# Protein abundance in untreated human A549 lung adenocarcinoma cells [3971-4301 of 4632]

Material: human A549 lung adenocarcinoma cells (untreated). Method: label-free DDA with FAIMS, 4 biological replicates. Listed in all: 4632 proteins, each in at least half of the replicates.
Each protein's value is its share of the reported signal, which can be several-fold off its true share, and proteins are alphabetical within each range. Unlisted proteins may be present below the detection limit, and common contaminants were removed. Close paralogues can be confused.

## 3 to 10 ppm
ABT1; ACAP2; ADA; ADGRG1; AGFG2; ALG11; ANKRD52; ANKRD54; ARID1B; ARIH2; ARL6; ARMC8; ATG4B; ATM; ATP6V1F; ATP9A; BAAT; BABAM1; BAZ2A; BCKDHB; BPTF; BRD4; BUB1B; CCDC88A; CDC34; CDC40.
CDCA2; CDCA8; CDH13; CEACAM6; CENPF; CETN3; CHAF1A; CIP2A; COG6; COL12A1; CTDP1; CTDSPL2; CUX1; CWC22; DCAF8; DCUN1D5; DHPS; DNAJC21; DOCK1; DOLPP1; DR1; DYNLL2; EIF2AK4; ESRRB; EXD2; EXOC6.
EXOSC1; FARP2; FAS; FBXO7; FDX2; FERMT1; FHL3; FIBP; GABARAPL1; GBP1; GMDS; GOLPH3L; GPAA1; GPATCH1; GPD1L; GPM6A; GPR143; GRAMD1B; GTF2A2; GTF2H2; GXYLT1; HEATR5B; HEATR6; HERC2; HLA-A; HPS3.
IGFBP7; IL6ST; INTS1; INTS6; ISYNA1; ITGA1; KATNAL1; KCTD9; KDM5D; KIF13B; KIFAP3; KIFC1; KIRREL1; KLHDC4; KTI12; L1CAM; LAMA1; LAMTOR2; LCMT1; LGMN; LRRC8C; MAEA; MAP1A; MAP4K2; MARS2; MECP2.
MED17; MITF; MLLT11; MRM1; MSRA; MXRA7; MYO1D; NABP2; NADK2; NCAPD3; NES; NF1; NKAP; NSD2; NUDT3; NUDT4B; ORC5; OTULINL; PALS1; PDE4D; PDPR; PDXP; PDZD11; PHACTR4; PI4KA; PI4KB.
PIP4K2A; PIP4K2B; PLA2G4E; PMF1; PNKP; POGLUT1; POGZ; POLR3D; POU2F1; PPIP5K2; PRKD3; PSMG2; PTPN2; PTPRJ; PXK; RAB3D; RAB8B; RABGEF1; RAD1; RAP1A; RBBP6; RBMX2; RETREG2; RFTN1; RIOX1; RMDN2.
RNASET2; RNF13; RNF14; RNF214; RPRD1A; RSF1; RSRC2; RXRB; SARM1; SBF1; SCEL; SCYL3; SDE2; SEC14L2; SLC25A17; SLC7A6; SNX18; SPRY4; SPTBN2; SRBD1; STAM2; STBD1; STK10; STX16; SUN1; SURF2.
TBC1D8; TBC1D9B; TCEAL4; TFDP1; TFIP11; TFPI; TLN2; TMEM201; TMEM237; TPMT; TRAFD1; TRAPPC11; TRAPPC12; TRIM56; TSC2; TTC38; TTF2; TXNRD2; TYR; UBR1; UHRF2; UPF3B; URB1; URB2; UVRAG; VIPAS39.
VMA12; WASHC2C; WDR6; WDR73; YES1; YTHDC1; ZCCHC3; ZNF512B; ZNHIT6.

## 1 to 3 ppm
AKT1S1; ARHGEF10; ARHGEF40; ARRDC1; ATP2C1; ATRX; BORCS6; CCDC134; CCDC80; CCNL1; CDC42BPA; CKAP2; CPM; CRCP; CREB1; CRMP1; CTH; DESI1; DHX32; DHX34; DNAJC5; DUS3L; EBF3; ECD.
ENPP1; FAM234A; FAM83D; FKBP14; FRYL; GABPA; GPN3; H6PD; HAUS8; HDHD3; HGD; HUS1; IRS2; KIF13A; KRI1; LRP1; LRRC1; LRRC57; LSM12; MAGEA3; MAGEB1; MAGED1; ME3; MT-ND1.
MTFP1; NCK2; NCOA7; NMRAL1; NPR3; NUB1; PAAT; PANK4; PARG; PCIF1; PEDS1; PIK3C3; PIP5K1A; PLBD2; PLCB4; PPP1R11; PPP1R12C; PRAME; PRSS21; PTP4A1; PXDN; QPCTL; RALGAPB; RFFL.
RNF114; RNF2; RPP38; RRM2B; RXRA; SAC3D1; SHQ1; SLC33A1; SLFN5; SMAD5; SMN1; SPARC; SPC25; SPNS1; STARD7; STK38L; SUGP1; SYVN1; TAF6; TANC1; TBC1D10B; TCIRG1; TFAP2B; TGFBRAP1.
TOE1; TOR3A; TRIM4; TSC22D2; TTYH3; UBE2J1; USP48; VAMP2; VPS37B; WIPF1; XPO6; XRN1; YRDC; ZDHHC5; ZG16B; ZNF281; ZNFX1; ZZEF1.